== psmd10 (26S proteasome non-ATPase regulatory subunit 10) in Danio rerio [Q6TGV5] ==

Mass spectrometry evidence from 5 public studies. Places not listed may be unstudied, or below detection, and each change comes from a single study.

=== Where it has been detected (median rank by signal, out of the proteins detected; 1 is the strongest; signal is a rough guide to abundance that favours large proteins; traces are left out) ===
- PAC2 cells; rank 2300 of 6400 (1 study)
- sperm; rank 2400 of 4700 (1 study)
- ventricle; rank 2600 of 5000 (1 study)
- atrium; rank 2900 of 5300 (1 study)
- liver; rank 3500 of 5200 (1 study)
- larval trunk; rank 3800 of 5700 (1 study)